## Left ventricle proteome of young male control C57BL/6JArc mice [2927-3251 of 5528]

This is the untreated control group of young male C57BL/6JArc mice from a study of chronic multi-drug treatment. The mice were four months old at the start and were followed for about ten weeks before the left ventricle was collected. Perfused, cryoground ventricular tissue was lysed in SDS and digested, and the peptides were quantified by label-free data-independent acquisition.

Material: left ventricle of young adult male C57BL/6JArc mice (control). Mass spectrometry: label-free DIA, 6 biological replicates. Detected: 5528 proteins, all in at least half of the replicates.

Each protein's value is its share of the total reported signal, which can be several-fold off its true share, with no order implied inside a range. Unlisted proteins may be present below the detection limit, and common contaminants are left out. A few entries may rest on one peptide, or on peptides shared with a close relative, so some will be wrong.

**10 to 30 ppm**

| gene | name |
| --- | --- |
| Abhd12 | Lysophosphatidylserine lipase ABHD12 |
| Adam10 | Disintegrin and metalloproteinase domain-containing protein 10 |
| Adcy6 | Adenylate cyclase type 6 |
| Agpat1 | 1-acyl-sn-glycerol-3-phosphate acyltransferase alpha |
| Agt | Angiotensinogen |
| Akt1s1 | Proline-rich AKT1 substrate 1 |
| Alg5 | Dolichyl-phosphate beta-glucosyltransferase |
| Apod | Apolipoprotein D |
| Aqp7 | Aquaporin-7 |
| Arhgdib | Rho GDP-dissociation inhibitor 2 |
| Arhgef12 | Rho guanine nucleotide exchange factor 12 |
| Armt1 | Damage-control phosphatase ARMT1 |
| Art1 | GPI-linked NAD(P)(+)--arginine ADP-ribosyltransferase 1 |
| Atp13a1 | Endoplasmic reticulum transmembrane helix translocase |
| Atp1b2 | Sodium/potassium-transporting ATPase subunit beta-2 |
| Atp6ap1 | V-type proton ATPase subunit S1 |
| Atp6v1c1 | V-type proton ATPase subunit C 1 |
| Atxn2l | Ataxin-2-like protein |
| Bak1 | Bcl-2 homologous antagonist/killer |
| Bcap29 | B-cell receptor-associated protein 29 |
| C4b | Complement C4-B |
| C4bpa | C4b-binding protein |
| C5 | Complement C5 |
| C8a | Complement component C8 alpha chain |
| C8g | Complement component C8 gamma chain |
| Caskin2 | Caskin-2 |
| Cbx1 | Chromobox protein homolog 1 |
| Ccdc93 | Coiled-coil domain-containing protein 93 |
| Ccser2 | Serine-rich coiled-coil domain-containing protein 2 |
| Cd5l | CD5 antigen-like |
| Cdc42ep1 | Cdc42 effector protein 1 |
| Cdip1 | Cell death-inducing p53-target protein 1 |
| Chmp3 | Charged multivesicular body protein 3 |
| Ciao1 | Probable cytosolic iron-sulfur protein assembly protein CIAO1 |
| Clns1a | Methylosome subunit pICln |
| Cma1 | Chymase |
| Cpeb3 | Cytoplasmic polyadenylation element-binding protein 3 |
| Cpsf6 | Cleavage and polyadenylation specificity factor subunit 6 |
| Creg1 | Protein CREG1 |
| Csad | Cysteine sulfinic acid decarboxylase |
| Csrp2 | Cysteine and glycine-rich protein 2 |
| Ctsc | Dipeptidyl peptidase 1 |
| Cuta | Protein CutA |
| Cyct | Cytochrome c, testis-specific |
| Cyth1 | Cytohesin-1 |
| Dcaf11 | DDB1- and CUL4-associated factor 11 |
| Dcun1d1 | DCN1-like protein 1 |
| Ddi2 | Protein DDI1 homolog 2 |
| Dip2a | Disco-interacting protein 2 homolog A |
| Dpp9 | Dipeptidyl peptidase 9 |
| Dusp28 | Dual specificity phosphatase 28 |
| Ecm1 | Extracellular matrix protein 1 |
| Eef1e1 | Eukaryotic translation elongation factor 1 epsilon-1 |
| Efemp1 | EGF-containing fibulin-like extracellular matrix protein 1 |
| Efnb1 | Ephrin-B1 |
| Eif2b4 | Translation initiation factor eIF2B subunit delta |
| Elac2 | Zinc phosphodiesterase ELAC protein 2 |
| Eln | Elastin |
| Elp5 | Elongator complex protein 5 |
| Emc8 | ER membrane protein complex subunit 8 |
| Enah | Protein enabled homolog |
| Enpep | Glutamyl aminopeptidase |
| Epm2aip1 | EPM2A-interacting protein 1 |
| Erc1 | ELKS/Rab6-interacting/CAST family member 1 |
| Exoc8 | Exocyst complex component 8 |
| Fam120c | Constitutive coactivator of PPAR-gamma-like protein 2 |
| Fbxo22 | F-box only protein 22 |
| Frmd5 | FERM domain-containing protein 5 |
| Fuca2 | Plasma alpha-L-fucosidase |
| Gar1 | H/ACA ribonucleoprotein complex subunit 1 |
| Gbp2 | Guanylate-binding protein 2 |
| Gbp6 | Guanylate-binding protein 6 |
| Get4 | Golgi to ER traffic protein 4 homolog |
| Gna13 | Guanine nucleotide-binding protein subunit alpha-13 |
| Gnb3 | Guanine nucleotide-binding protein G(I)/G(S)/G(T) subunit beta-3 |
| Gpld1 | Phosphatidylinositol-glycan-specific phospholipase D |
| Gpsm1 | G-protein-signaling modulator 1 |
| Hook3 | Protein Hook homolog 3 |
| Hpcal1 | Hippocalcin-like protein 1 |
| Hspa1l | Heat shock 70 kDa protein 1-like |
| Hycc1 | Hyccin |
| Iffo1 | Non-homologous end joining factor IFFO1 |
| Ilf2 | Interleukin enhancer-binding factor 2 |
| Irgq | Immunity-related GTPase family Q protein |
| Ist1 | IST1 homolog |
| Kdm6a | Lysine-specific demethylase 6A |
| Khdrbs3 | KH domain-containing, RNA-binding, signal transduction-associated protein 3 |
| Klc1 | Kinesin light chain 1 |
| Lemd2 | LEM domain-containing protein 2 |
| Lmf1 | Lipase maturation factor 1 |
| Lrrc8c | Volume-regulated anion channel subunit LRRC8C |
| Lsm6 | U6 snRNA-associated Sm-like protein LSm6 |
| Ltbp4 | Latent-transforming growth factor beta-binding protein 4 |
| Luc7l2 | Putative RNA-binding protein Luc7-like 2 |
| Map4k4 | Mitogen-activated protein kinase kinase kinase kinase 4 |
| Metap1 | Methionine aminopeptidase 1 |
| Mettl26 | Methyltransferase-like 26 |
| Mrpl20 | Large ribosomal subunit protein bL20m |
| Mrpl57 | Large ribosomal subunit protein mL63 |
| Mrps18c | Small ribosomal subunit protein bS18m |
| Myl4 | Myosin light chain 4 |
| Naa50 | N-alpha-acetyltransferase 50 |
| Nek9 | Serine/threonine-protein kinase Nek9 |
| Nop58 | Nucleolar protein 58 |
| Nrp1 | Neuropilin-1 |
| Nudt16 | U8 snoRNA-decapping enzyme |
| Nudt9 | ADP-ribose pyrophosphatase, mitochondrial |
| Obsl1 | Obscurin-like protein 1 |
| P01644 | Ig kappa chain V-V region HP R16.7 |
| P01878 | Ig alpha chain C region |
| P18528 | Ig heavy chain V region 6.96 |
| P4ha1 | Prolyl 4-hydroxylase subunit alpha-1 |
| Pam | Peptidyl-glycine alpha-amidating monooxygenase |
| Pars2 | Probable proline--tRNA ligase, mitochondrial |
| Pcmtd1 | Protein-L-isoaspartate O-methyltransferase domain-containing protein 1 |
| Pde12 | 2',5'-phosphodiesterase 12 |
| Pfkfb1 | 6-phosphofructo-2-kinase/fructose-2,6-bisphosphatase 1 |
| Pgghg | Protein-glucosylgalactosylhydroxylysine glucosidase |
| Pgs1 | CDP-diacylglycerol--glycerol-3-phosphate 3-phosphatidyltransferase, mitochondrial |
| Phykpl | 5-phosphohydroxy-L-lysine phospho-lyase |
| Pip4k2c | Phosphatidylinositol 5-phosphate 4-kinase type-2 gamma |
| Pip4p2 | Type 2 phosphatidylinositol 4,5-bisphosphate 4-phosphatase |
| Plekha2 | Pleckstrin homology domain-containing family A member 2 |
| Plod1 | Procollagen-lysine,2-oxoglutarate 5-dioxygenase 1 |
| Pm20d1 | N-fatty-acyl-amino acid synthase/hydrolase PM20D1 |
| Polg | DNA polymerase subunit gamma-1 |
| Ppat | Amidophosphoribosyltransferase |
| Ppcdc | Phosphopantothenoylcysteine decarboxylase |
| Ppic | Peptidyl-prolyl cis-trans isomerase C |
| Prkab1 | 5'-AMP-activated protein kinase subunit beta-1 |
| Prkra | Interferon-inducible double-stranded RNA-dependent protein kinase activator A |
| Psmg1 | Proteasome assembly chaperone 1 |
| Ptdss2 | Phosphatidylserine synthase 2 |
| Ptgis | Prostacyclin synthase |
| Pxn | Paxillin |
| Q8C3W1 | Uncharacterized protein C1orf198 homolog |
| Q9CWB7 | Glutaredoxin-like protein C5orf63 homolog |
| Qsox1 | Sulfhydryl oxidase 1 |
| Rab22a | Ras-related protein Rab-22A |
| Rabif | Guanine nucleotide exchange factor MSS4 |
| Rap1gap2 | Rap1 GTPase-activating protein 2 |
| Rbm20 | RNA-binding protein 20 |
| Rela | Transcription factor p65 |
| Rnf14 | E3 ubiquitin-protein ligase RNF14 |
| Rps24 | Small ribosomal subunit protein eS24 |
| Rps6kb1 | Ribosomal protein S6 kinase beta-1 |
| Rps6kb2 | Ribosomal protein S6 kinase beta-2 |
| Rptor | Regulatory-associated protein of mTOR |
| S100a4 | Protein S100-A4 |
| Scfd1 | Sec1 family domain-containing protein 1 |
| Sephs2 | Selenide, water dikinase 2 |
| Serpina3n | Serine protease inhibitor A3N |
| Serpinb1a | Leukocyte elastase inhibitor A |
| Serping1 | Plasma protease C1 inhibitor |
| Setd3 | Actin-histidine N-methyltransferase |
| Sirt4 | NAD-dependent protein lipoamidase sirtuin-4, mitochondrial |
| Slc12a2 | Solute carrier family 12 member 2 |
| Slc12a4 | Solute carrier family 12 member 4 |
| Slc25a15 | Mitochondrial ornithine transporter 1 |
| Slc38a3 | Sodium-coupled neutral amino acid transporter 3 |
| Snx6 | Sorting nexin-6 |
| Spag7 | Sperm-associated antigen 7 |
| Spart | Spartin |
| Srm | Spermidine synthase |
| Srp68 | Signal recognition particle subunit SRP68 |
| Srpk2 | SRSF protein kinase 2 |
| Stard7 | StAR-related lipid transfer protein 7, mitochondrial |
| Stx8 | Syntaxin-8 |
| Sun1 | SUN domain-containing protein 1 |
| Syne2 | Nesprin-2 |
| Syne3 | Nesprin-3 |
| Syngr3 | Synaptogyrin-3 |
| Tacc1 | Transforming acidic coiled-coil-containing protein 1 |
| Tafazzin | Tafazzin |
| Tapbp | Tapasin |
| Tcea3 | Transcription elongation factor A protein 3 |
| Thumpd1 | THUMP domain-containing protein 1 |
| Tjp2 | Tight junction protein 2 |
| Tmem168 | Transmembrane protein 168 |
| Tmem38b | Trimeric intracellular cation channel type B |
| Tmem88 | Transmembrane protein 88 |
| Tnpo3 | Transportin-3 |
| Top2b | DNA topoisomerase 2-beta |
| Trappc2l | Trafficking protein particle complex subunit 2-like protein |
| Trappc4 | Trafficking protein particle complex subunit 4 |
| Trappc5 | Trafficking protein particle complex subunit 5 |
| Trappc9 | Trafficking protein particle complex subunit 9 |
| Trmt112 | Multifunctional methyltransferase subunit TRM112-like protein |
| Tsc22d4 | TSC22 domain family protein 4 |
| Tspan31 | Tetraspanin-31 |
| Ttc1 | Tetratricopeptide repeat protein 1 |
| Ube2f | NEDD8-conjugating enzyme UBE2F |
| Ufl1 | E3 UFM1-protein ligase 1 |
| Ufsp2 | Ufm1-specific protease 2 |
| Uqcc3 | Ubiquinol-cytochrome-c reductase complex assembly factor 3 |
| Uqcr11 | Cytochrome b-c1 complex subunit 10 |
| Usp24 | Ubiquitin carboxyl-terminal hydrolase 24 |
| Vbp1 | Prefoldin subunit 3 |
| Vps13a | Intermembrane lipid transfer protein VPS13A |
| Vps39 | Vam6/Vps39-like protein |
| Wars2 | Tryptophan--tRNA ligase, mitochondrial |
| Xpo7 | Exportin-7 |
| Yes1 | Tyrosine-protein kinase Yes |
| Zfand1 | AN1-type zinc finger protein 1 |

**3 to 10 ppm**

| gene | protein |
| --- | --- |
| Abcf3 | ATP-binding cassette sub-family F member 3 |
| Acot8 | Acyl-coenzyme A thioesterase 8 |
| Alkbh7 | Alpha-ketoglutarate-dependent dioxygenase alkB homolog 7, mitochondrial |
| Ap3d1 | AP-3 complex subunit delta-1 |
| Appl2 | DCC-interacting protein 13-beta |
| Atp2b4 | Plasma membrane calcium-transporting ATPase 4 |
| Babam2 | BRISC and BRCA1-A complex member 2 |
| Brca2 | Breast cancer type 2 susceptibility protein homolog |
| Brcc3dc | Lys-63-specific deubiquitinase BRCC36-like |
| Cacnb3 | Voltage-dependent L-type calcium channel subunit beta-3 |
| Cad | Multifunctional protein CAD |
| Capn7 | Calpain-7 |
| Carm1 | Histone-arginine methyltransferase CARM1 |
| Cdc34 | Ubiquitin-conjugating enzyme E2 R1 |
| Cdc42bpb | Serine/threonine-protein kinase MRCK beta |
| Cdc42ep4 | Cdc42 effector protein 4 |
| Ces1 | Liver carboxylesterase 1 |
| Commd10 | COMM domain-containing protein 10 |
| Cox14 | Cytochrome c oxidase assembly protein COX14 |
| Cryl1 | Lambda-crystallin homolog |
| Csnk1d | Casein kinase I isoform delta |
| Cyfip1 | Cytoplasmic FMR1-interacting protein 1 |
| D17h6s53e | Uncharacterized protein C6orf47 homolog |
| Derl2 | Derlin-2 |
| Dmtn | Dematin |
| Dnajc7 | DnaJ homolog subfamily C member 7 |
| Efl1 | Elongation factor-like GTPase 1 |
| Emc10 | ER membrane protein complex subunit 10 |
| Fcho2 | F-BAR domain only protein 2 |
| Fn3krp | Ketosamine-3-kinase |
| Gclc | Glutamate--cysteine ligase catalytic subunit |
| Gipc1 | PDZ domain-containing protein GIPC1 |
| Golga3 | Golgin subfamily A member 3 |
| H2bc21 | Histone H2B type 2-E |
| Homer2 | Homer protein homolog 2 |
| Hs1bp3 | HCLS1-binding protein 3 |
| Iglc2 | Ig lambda-2 chain C region |
| Jchain | Immunoglobulin J chain |
| Jph1 | Junctophilin-1 |
| Lgmn | Legumain |
| Lhpp | Phospholysine phosphohistidine inorganic pyrophosphate phosphatase |
| Lrrc20 | Leucine-rich repeat-containing protein 20 |
| Lsp1 | Lymphocyte-specific protein 1 |
| Man2c1 | Alpha-mannosidase 2C1 |
| Mark2 | Serine/threonine-protein kinase MARK2 |
| Mical1 | [F-actin]-monooxygenase MICAL1 |
| Mms19 | MMS19 nucleotide excision repair protein homolog |
| Mob1a | MOB kinase activator 1A |
| Mrpl35 | Large ribosomal subunit protein bL35m |
| Mta2 | Metastasis-associated protein MTA2 |
| Mtif3 | Translation initiation factor IF-3, mitochondrial |
| Mto1 | 5-taurinomethyluridine-[tRNA] synthase subunit MTO1, mitochondrial |
| Mtr | Methionine synthase |
| Myh7b | Myosin-7B |
| Nedd4l | E3 ubiquitin-protein ligase NEDD4-like |
| Ngly1 | Peptide-N(4)-(N-acetyl-beta-glucosaminyl)asparagine amidase |
| Ninl | Ninein-like protein |
| Nmi | N-myc-interactor |
| Nrbp1 | Nuclear receptor-binding protein |
| Nsun4 | 5-cytosine rRNA methyltransferase NSUN4 |
| Nucks1 | Nuclear ubiquitous casein and cyclin-dependent kinase substrate 1 |
| Nup98 | Nuclear pore complex protein Nup98-Nup96 |
| Ostc | Oligosaccharyltransferase complex subunit OSTC |
| Otud7b | OTU domain-containing protein 7B |
| P01631 | Ig kappa chain V-II region 26-10 |
| P01723 | Ig lambda-1 chain V region |
| Pabpn1 | Polyadenylate-binding protein 2 |
| Pald1 | Paladin |
| Pdcl3 | Phosducin-like protein 3 |
| Pde3a | cGMP-inhibited 3',5'-cyclic phosphodiesterase 3A |
| Pex16 | Peroxisomal membrane protein PEX16 |
| Pik3cb | Phosphatidylinositol 4,5-bisphosphate 3-kinase catalytic subunit beta isoform |
| Pkp4 | Plakophilin-4 |
| Plcg1 | 1-phosphatidylinositol 4,5-bisphosphate phosphodiesterase gamma-1 |
| Ppie | Peptidyl-prolyl cis-trans isomerase E |
| Ppp1cc | Serine/threonine-protein phosphatase PP1-gamma catalytic subunit |
| Ppp6r1 | Serine/threonine-protein phosphatase 6 regulatory subunit 1 |
| Prepl | Prolyl endopeptidase-like |
| Prnp | Major prion protein |
| Prph | Peripherin |
| Prune2 | Protein prune homolog 2 |
| Psmb8 | Proteasome subunit beta type-8 |
| Psme3ip1 | PSME3-interacting protein |
| Pspc1 | Paraspeckle component 1 |
| Ptbp3 | Polypyrimidine tract-binding protein 3 |
| Q9CRC3 | UPF0235 protein C15orf40 homolog |
| Qtrt1 | Queuine tRNA-ribosyltransferase catalytic subunit 1 |
| Rab3ip | Rab-3A-interacting protein |
| Rab6b | Ras-related protein Rab-6B |
| Rabep1 | Rab GTPase-binding effector protein 1 |
| Rbfox2 | RNA binding protein fox-1 homolog 2 |
| Rbpms2 | RNA-binding protein with multiple splicing 2 |
| Ric8a | Chaperone Ric-8A |
| Sart3 | Spliceosome associated factor 3, U4/U6 recycling protein |
| Sbk2 | Serine/threonine-protein kinase SBK2 |
| Sirpa | Tyrosine-protein phosphatase non-receptor type substrate 1 |
| Smarcc2 | SWI/SNF complex subunit SMARCC2 |
| Specc1 | Cytospin-B |
| Sqstm1 | Sequestosome-1 |
| Srpra | Signal recognition particle receptor subunit alpha |
| Ssr3 | Translocon-associated protein subunit gamma |
| Sumo1 | Small ubiquitin-related modifier 1 |
| Tbce | Tubulin-specific chaperone E |
| Thap4 | Peroxynitrite isomerase THAP4 |
| Thbs1 | Thrombospondin-1 |
| Thnsl2 | Threonine synthase-like 2 |
| Tmem230 | Transmembrane protein 230 |
| Tnpo2 | Transportin-2 |
| Trim29 | Tripartite motif-containing protein 29 |
| Txnip | Thioredoxin-interacting protein |
| Uap1 | UDP-N-acetylhexosamine pyrophosphorylase |
| Uba6 | Ubiquitin-like modifier-activating enzyme 6 |
| Usp13 | Ubiquitin carboxyl-terminal hydrolase 13 |
| Usp47 | Ubiquitin carboxyl-terminal hydrolase 47 |
| Vamp8 | Vesicle-associated membrane protein 8 |
| Vipas39 | Spermatogenesis-defective protein 39 homolog |
| Vps11 | Vacuolar protein sorting-associated protein 11 homolog |
| Vps35l | VPS35 endosomal protein-sorting factor-like |
| Vps45 | Vacuolar protein sorting-associated protein 45 |
| Vwf | von Willebrand factor |
| Wipf3 | WAS/WASL-interacting protein family member 3 |